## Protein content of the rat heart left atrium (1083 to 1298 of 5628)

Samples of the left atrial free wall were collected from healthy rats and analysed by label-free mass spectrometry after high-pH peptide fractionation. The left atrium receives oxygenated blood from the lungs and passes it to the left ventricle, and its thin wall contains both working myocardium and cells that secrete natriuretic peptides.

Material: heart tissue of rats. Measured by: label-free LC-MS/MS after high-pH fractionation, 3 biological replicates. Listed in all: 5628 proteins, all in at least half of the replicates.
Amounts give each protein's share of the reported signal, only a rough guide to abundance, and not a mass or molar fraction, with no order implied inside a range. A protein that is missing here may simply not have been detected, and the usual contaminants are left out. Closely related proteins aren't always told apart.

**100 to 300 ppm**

| Gene | Accession | Description |
| --- | --- | --- |
| Abcb7 | ENSRNOP00000003739 | ATP-binding cassette, subfamily B (MDR/TAP), member 7 |
| Acyp2 | ENSRNOP00000061028 | acylphosphatase 2, muscle type |
| Ap1b1 | ENSRNOP00000054218 | adaptor-related protein complex 1, beta 1 subunit |
| Bsg | P26453 | Basigin |
| Cacna2d1 | ENSRNOP00000034572 | calcium channel, voltage-dependent, alpha2/delta subunit 1 |
| Capns1 | ENSRNOP00000067513 | calpain small subunit 1-like |
| Cd81 | ENSRNOP00000027760 | Cd81 molecule |
| Cops3 | ENSRNOP00000004438 | COP9 signalosome subunit 3 |
| Cops6 | ENSRNOP00000001820 | COP9 signalosome subunit 6 |
| Coq7 | Q63619 | NADPH-dependent 3-demethoxyubiquinone 3-hydroxylase, mitochondrial |
| Cpne3 | ENSRNOP00000008281 | copine III |
| Cul1 | ENSRNOP00000007620 | cullin 1 |
| Dhx15 | ENSRNOP00000005126 | putative pre-mRNA-splicing factor ATP-dependent RNA helicase DHX15-like |
| Dhx9 | ENSRNOP00000061368 | DEAH (Asp-Glu-Ala-His) box helicase 9 |
| Dnaja3 | ENSRNOP00000005479 | DnaJ (Hsp40) homolog, subfamily A, member 3 |
| Ehbp1l1 | ENSRNOP00000028218 | EH domain binding protein 1-like 1 |
| Eif3m | ENSRNOP00000017409 | eukaryotic translation initiation factor 3, subunit M |
| Eif5 | Q07205 | Eukaryotic translation initiation factor 5 |
| Eno2 | ENSRNOP00000005601 | enolase 2, gamma, neuronal |
| ENSRNOG00000038678 | ENSRNOP00000055825 | ribosomal protein L35a-like |
| Farsb | ENSRNOP00000019685 | phenylalanyl-tRNA synthetase, beta subunit |
| Gpx4 | ENSRNOP00000018691 | glutathione peroxidase 4 |
| Gstm7 | P08009 | Glutathione S-transferase Mu 7 |
| Herc4 | ENSRNOP00000049495 | HECT and RLD domain containing E3 ubiquitin protein ligase 4 |
| Hnrnpul2 | ENSRNOP00000026416 | heterogeneous nuclear ribonucleoprotein U-like 2 |
| Hsd17b8 | ENSRNOP00000000542 | hydroxysteroid (17-beta) dehydrogenase 8 |
| Itpa | ENSRNOP00000028838 | inosine triphosphatase (nucleoside triphosphate pyrophosphatase) |
| Khsrp | ENSRNOP00000066023 | KH-type splicing regulatory protein |
| Manf | ENSRNOP00000019107 | mesencephalic astrocyte-derived neurotrophic factor |
| Mtx2 | ENSRNOP00000002134 | metaxin 2 |
| Nceh1 | B2GV54 | Neutral cholesterol ester hydrolase 1 |
| Ndufb3 | ENSRNOP00000016060 | NADH dehydrogenase (ubiquinone) 1 beta subcomplex 3-like |
| Nedd4 | ENSRNOP00000063797 | neural precursor cell expressed, developmentally down-regulated 4, E3 ubiquitin protein ligase |
| Nfs1 | ENSRNOP00000066678 | NFS1 cysteine desulfurase |
| Pafah1b2 | ENSRNOP00000024828 | platelet-activating factor acetylhydrolase 1b, catalytic subunit 2 |
| Parva | ENSRNOP00000021671 | parvin, alpha |
| Pmpcb | ENSRNOP00000017017 | peptidase (mitochondrial processing) beta |
| Ppp1r7 | ENSRNOP00000022854 | protein phosphatase 1, regulatory subunit 7 |
| Ppp2r5a | ENSRNOP00000000078 | protein phosphatase 2, regulatory subunit B, alpha |
| Prmt1 | ENSRNOP00000063624 | protein arginine methyltransferase 1 |
| Prph | ENSRNOP00000021010 | peripherin |
| Prps1 | ENSRNOP00000029405 | phosphoribosyl pyrophosphate synthetase 1 |
| Psmd14 | ENSRNOP00000006605 | proteasome (prosome, macropain) 26S subunit, non-ATPase, 14 |
| Ptbp1 | ENSRNOP00000043256 | polypyrimidine tract binding protein 1 |
| Rdx | ENSRNOP00000035840 | radixin |
| Rpl32 | P62912 | Large ribosomal subunit protein eL32 |
| S100a6 | P05964 | Protein S100-A6 |
| Sars1 | Q6P799 | Serine--tRNA ligase, cytoplasmic |
| Scamp1 | ENSRNOP00000014602 | secretory carrier membrane protein 1 |
| Sec24c | ENSRNOP00000012269 | SEC24 family member C |
| Serpind1 | Q64268 | Heparin cofactor 2 |
| Sgcd | ENSRNOP00000003224 | sarcoglycan, delta (dystrophin-associated glycoprotein) |
| Slc25a31 | ENSRNOP00000055275 | solute carrier family 25 (mitochondrial carrier |
| Snta1 | ENSRNOP00000021715 | syntrophin, alpha 1 |
| Sparc | ENSRNOP00000017486 | secreted protein, acidic, cysteine-rich (osteonectin) |
| Tagln | ENSRNOP00000024030 | transgelin |
| Tardbp | ENSRNOP00000041889 | TAR DNA binding protein |
| Twf2 | ENSRNOP00000066595 | twinfilin actin-binding protein 2 |
| Yars | ENSRNOP00000010674 | tyrosyl-tRNA synthetase |

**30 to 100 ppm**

| Gene | Protein id | Protein name |
| --- | --- | --- |
| Abcb8 | Q5RKI8 | Mitochondrial potassium channel ATP-binding subunit |
| Abhd11 | ENSRNOP00000025560 | abhydrolase domain containing 11 |
| Abracl | ENSRNOP00000016618 | ABRA C-terminal like |
| Acly | ENSRNOP00000023447 | ATP citrate lyase |
| Acp1 | P41498 | Low molecular weight phosphotyrosine protein phosphatase |
| Acyp1 | ENSRNOP00000009086 | acylphosphatase 1, erythrocyte (common) type |
| Agrn | ENSRNOP00000050623 | agrin |
| Aifm2 | ENSRNOP00000033692 | apoptosis-inducing factor, mitochondrion-associated 2 |
| Akap6 | ENSRNOP00000006562 | A kinase (PRKA) anchor protein 6 |
| Alcam | ENSRNOP00000002738 | activated leukocyte cell adhesion molecule |
| Anxa7 | ENSRNOP00000058397 | annexin A7 |
| Apob | ENSRNOP00000039779 | apolipoprotein B |
| Arhgdib | ENSRNOP00000007779 | Rho, GDP dissociation inhibitor (GDI) beta |
| Armt1 | Q6AYT5 | Damage-control phosphatase ARMT1 |
| Atp2b1 | ENSRNOP00000005491 | ATPase, Ca++ transporting, plasma membrane 1 |
| Atp6v1e1 | ENSRNOP00000016495 | ATPase, H+ transporting, lysosomal V1 subunit E1 |
| Atxn10 | ENSRNOP00000021071 | ataxin 10 |
| Bag6 | ENSRNOP00000057557 | BCL2-associated athanogene 6 |
| Bckdk | ENSRNOP00000026466 | branched chain ketoacid dehydrogenase kinase |
| Bgn | ENSRNOP00000023920 | biglycan |
| Blmh | ENSRNOP00000005125 | bleomycin hydrolase |
| Cacna2d2 | ENSRNOP00000021216 | calcium channel, voltage-dependent, alpha 2/delta subunit 2 |
| Cacybp | Q6AYK6 | Calcyclin-binding protein |
| Cald1 | ENSRNOP00000043767 | caldesmon 1 |
| Camk2g | P11730 | Calcium/calmodulin-dependent protein kinase type II subunit gamma |
| Capn1 | ENSRNOP00000028431 | calpain 1, (mu/I) large subunit |
| Cd34 | ENSRNOP00000053987 | CD34 molecule |
| Cd99 | ENSRNOP00000067281 | CD99 molecule |
| Chordc1 | ENSRNOP00000030171 | cysteine and histidine-rich domain (CHORD)-containing 1 |
| Clip1 | Q9JK25 | CAP-Gly domain-containing linker protein 1 |
| Cmpk1 | ENSRNOP00000010318 | cytidine monophosphate (UMP-CMP) kinase 1 |
| Cobll1 | ENSRNOP00000059197 | cordon-bleu WH2 repeat protein-like 1 |
| Col18a1 | ENSRNOP00000047962 | collagen, type XVIII, alpha 1 |
| Copb2 | ENSRNOP00000066994 | coatomer protein complex, subunit beta 2 (beta prime) |
| Cryz | Q6AYT0 | Quinone oxidoreductase |
| Cspg4 | ENSRNOP00000023326 | chondroitin sulfate proteoglycan 4 |
| Cstf2t | ENSRNOP00000064966 | cleavage stimulation factor, 3 pre-RNA, subunit 2, 64kDa, tau variant |
| Ctps1 | ENSRNOP00000013899 | CTP synthase 1 |
| Cul3 | ENSRNOP00000021528 | cullin 3 |
| Cyb5a | ENSRNOP00000020446 | cytochrome b5 type A (microsomal) |
| Cyfip1 | ENSRNOP00000016376 | cytoplasmic FMR1 interacting protein 1 |
| Dpp3 | O55096 | Dipeptidyl peptidase 3 |
| Dync1i2 | ENSRNOP00000060919 | dynein cytoplasmic 1 intermediate chain 2 |
| Eef1b2 | A6IPG1 | Elongation factor 1-beta |
| Eftud2 | ENSRNOP00000052049 | elongation factor Tu GTP binding domain containing 2 |
| Eif2s2 | ENSRNOP00000023786 | eukaryotic translation initiation factor 2, subunit 2 beta |
| Eif3el1 | ENSRNOP00000029790 | eukaryotic translation initiation factor 3, subunit E |
| Eif3l | ENSRNOP00000014817 | eukaryotic translation initiation factor 3, subunit L |
| Eif4b | ENSRNOP00000014033 | eukaryotic translation initiation factor 4B |
| Eif4g2 | ENSRNOP00000062967 | eukaryotic translation initiation factor 4, gamma 2 |
| Eml1 | ENSRNOP00000067636 | echinoderm microtubule associated protein like 1 |
| Epdr1 | ENSRNOP00000025674 | ependymin related 1 |
| Etf1 | Q5U2Q7 | Eukaryotic peptide chain release factor subunit 1 |
| Fahd1 | Q6AYQ8 | Oxaloacetate tautomerase FAHD1, mitochondrial |
| Fam162a | ENSRNOP00000040367 | family with sequence similarity 162, member A |
| Fasn | P12785 | Fatty acid synthase |
| Fbln1 | ENSRNOP00000046622 | fibulin 1 |
| Fxr1 | ENSRNOP00000065667 | rCG41429-like |
| G3bp1 | ENSRNOP00000018149 | GTPase activating protein (SH3 domain) binding protein 1 |
| Get3 | G3V9T7 | ATPase Get3 |
| Gmps | ENSRNOP00000068021 | guanine monphosphate synthase |
| Gnpnat1 | ENSRNOP00000012036 | glucosamine-phosphate N-acetyltransferase 1 |
| Golga4 | ENSRNOP00000039533 | golgin A4 |
| Gpc1 | ENSRNOP00000066597 | glypican 1 |
| Gps1 | ENSRNOP00000066704 | G protein pathway suppressor 1 |
| Gsk3b | ENSRNOP00000003867 | glycogen synthase kinase 3 beta |
| Gsto1 | ENSRNOP00000016851 | glutathione S-transferase omega 1 |
| Hagh | ENSRNOP00000020192 | hydroxyacyl glutathione hydrolase |
| Ikbkap | ENSRNOP00000022836 | inhibitor of kappa light polypeptide gene enhancer in B-cells, kinase complex-associated protein |
| Ilf3 | ENSRNOP00000009354 | interleukin enhancer binding factor 3 |
| Ipo7 | ENSRNOP00000014004 | importin 7 |
| Itgb3 | Q8R2H2 | Integrin beta-3 |
| Kank2 | D3ZD05 | KN motif and ankyrin repeat domain-containing protein 2 |
| Kpna4 | ENSRNOP00000014384 | karyopherin alpha 4 (importin alpha 3) |
| Krt19 | Q63279 | Keratin, type I cytoskeletal 19 |
| Lancl1 | ENSRNOP00000018293 | LanC lantibiotic synthetase component C-like 1 (bacterial) |
| Lman2 | ENSRNOP00000021638 | lectin, mannose-binding 2 |
| Map2k1 | ENSRNOP00000013933 | mitogen activated protein kinase kinase 1 |
| Marcks | ENSRNOP00000000707 | myristoylated alanine rich protein kinase C substrate |
| Mecp2 | ENSRNOP00000053166 | methyl CpG binding protein 2 |
| Mpc1 | ENSRNOP00000017282 | mitochondrial pyruvate carrier 1 |
| Mpi | Q68FX1 | Mannose-6-phosphate isomerase |
| Msi2 | ENSRNOP00000003164 | musashi RNA-binding protein 2 |
| Mt-atp8 | P11608 | ATP synthase F(0) complex subunit 8 |
| Mt-nd5 | P11661 | NADH-ubiquinone oxidoreductase chain 5 |
| Napa | ENSRNOP00000002044 | N-ethylmaleimide-sensitive factor attachment protein, alpha |
| Ndufab1 | ENSRNOP00000024471 | similar to Acyl carrier protein, mitochondrial precursor (ACP) (NADH-ubiquinone oxidoreductase 9.6 kDa subunit) (CI-SDAP) |
| Nhlrc2 | ENSRNOP00000022788 | NHL repeat containing 2 |
| Nlrx1 | ENSRNOP00000011620 | NLR family member X1 |
| Nomo1 | ENSRNOP00000028680 | nodal modulator 1 |
| Npr3 | ENSRNOP00000025966 | natriuretic peptide receptor 3 |
| Nrdc | ENSRNOP00000010462 | nardilysin 1 |
| Nsf | ENSRNOP00000006361 | N-ethylmaleimide-sensitive factor |
| Nt5c2 | ENSRNOP00000027351 | 5-nucleotidase, cytosolic II |
| Nup98 | P49793 | Nuclear pore complex protein Nup98-Nup96 |
| Obsl1 | D3ZZ80 | Obscurin-like protein 1 |
| Pacs1 | O88588 | Phosphofurin acidic cluster sorting protein 1 |
| Phka1 | ENSRNOP00000068112 | phosphorylase kinase, alpha 1 |
| Pkp2 | F1M7L9 | Plakophilin-2 |
| Plcb4 | ENSRNOP00000045972 | phospholipase C, beta 4 |
| Pls3 | ENSRNOP00000056912 | plastin 3 |
| Ppa1 | ENSRNOP00000000674 | pyrophosphatase (inorganic) 1 |
| Ppl | ENSRNOP00000004026 | periplakin |
| Ppp5c | P53042 | Serine/threonine-protein phosphatase 5 |
| Prob1 | ENSRNOP00000057427 | proline rich basic protein 1 |
| Prpf8 | ENSRNOP00000005016 | pre-mRNA processing factor 8 |
| Ptgfrn | ENSRNOP00000021162 | prostaglandin F2 receptor inhibitor |
| Ptgis | ENSRNOP00000010891 | prostaglandin I2 (prostacyclin) synthase |
| Ptma | ENSRNOP00000059708 | prothymosin alpha |
| Rab21 | Q6AXT5 | Ras-related protein Rab-21 |
| Rabggta | ENSRNOP00000049261 | Rab geranylgeranyltransferase, alpha subunit |
| Rac1 | ENSRNOP00000001417 | ras-related C3 botulinum toxin substrate 1 |
| Rbmx | ENSRNOP00000001154 | RNA binding motif protein, X-linked |
| Rcn1 | ENSRNOP00000018074 | reticulocalbin 1, EF-hand calcium binding domain |
| Retsat | ENSRNOP00000019571 | retinol saturase (all trans retinol 13,14 reductase) |
| RGD1304704 | ENSRNOP00000049155 | similar to Hypothetical protein CGI-99 |
| Rhot1 | ENSRNOP00000006218 | ras homolog family member T1 |
| Rpl11 | ENSRNOP00000037110 | ribosomal protein L11 |
| Rpl18a | P62718 | Large ribosomal subunit protein eL20 |
| Rpl26 | ENSRNOP00000005588 | ribosomal protein L26 |
| Rpl31 | P62902 | Large ribosomal subunit protein eL31 |
| Rpl34 | ENSRNOP00000009046 | ribosomal protein L34 |
| Rpl36 | ENSRNOP00000058934 | ribosomal protein L36 |
| Rps11 | P62282 | Small ribosomal subunit protein uS17 |
| Rps14 | ENSRNOP00000056260 | ribosomal protein S14 |
| Rps17 | P04644 | Small ribosomal subunit protein eS17 |
| Rps21 | ENSRNOP00000008458 | ribosomal protein S21 |
| Rras2 | ENSRNOP00000017199 | related RAS viral (r-ras) oncogene homolog 2 |
| Ruvbl1 | ENSRNOP00000018339 | RuvB-like AAA ATPase 1 |
| Ruvbl2 | ENSRNOP00000028217 | RuvB-like AAA ATPase 2 |
| S100a10 | ENSRNOP00000037097 | S100 calcium binding protein A10 |
| Sec22b | Q4KM74 | Vesicle-trafficking protein SEC22b |
| Serbp1 | ENSRNOP00000009503 | Serpine1 mRNA binding protein 1 |
| Sf3b3 | ENSRNOP00000023854 | splicing factor 3b, subunit 3 |
| Slc9a3r2 | ENSRNOP00000004172 | solute carrier family 9, subfamily A (NHE3, cation proton antiporter 3), member 3 regulator 2 |
| Slk | ENSRNOP00000015496 | STE20-like kinase |
| Snx5 | ENSRNOP00000008934 | sorting nexin 5 |
| Spag9 | ENSRNOP00000003777 | sperm associated antigen 9 |
| Ssb | ENSRNOP00000011175 | Sjogren syndrome antigen B |
| Stat5b | ENSRNOP00000026354 | signal transducer and activator of transcription 5B |
| Stxbp1 | P61765 | Syntaxin-binding protein 1 |
| Sugt1 | ENSRNOP00000017086 | SGT1, suppressor of G2 allele of SKP1 (S. cerevisiae) |
| Syncrip | Q7TP47 | Heterogeneous nuclear ribonucleoprotein Q |
| Timm21 | Q5U2X7 | Mitochondrial import inner membrane translocase subunit Tim21 |
| Tom1 | ENSRNOP00000018880 | target of myb1 (chicken) |
| Tpd52l1 | ENSRNOP00000035722 | tumor protein D52-like 1 |
| Tpd52l2 | ENSRNOP00000020374 | tumor protein D52-like 2 |
| Tpm2 | P58775 | Tropomyosin beta chain |
| Trim54 | Q5XIH6 | Tripartite motif-containing protein 54 |
| Txndc12 | ENSRNOP00000010700 | thioredoxin domain containing 12 (endoplasmic reticulum) |
| Txndc17 | ENSRNOP00000019574 | thioredoxin domain containing 17 |
| Ube2m | ENSRNOP00000034271 | ubiquitin-conjugating enzyme E2M |
| Upp1 | ENSRNOP00000006765 | uridine phosphorylase 1 |
| Vps26b | ENSRNOP00000064289 | vacuolar protein sorting 26 homolog B (S. pombe) |
| Vps45 | O08700 | Vacuolar protein sorting-associated protein 45 |
| Vwa5a | ENSRNOP00000015986 | von Willebrand factor A domain containing 5A |
| Zadh2 | ENSRNOP00000021729 | zinc binding alcohol dehydrogenase, domain containing 2 |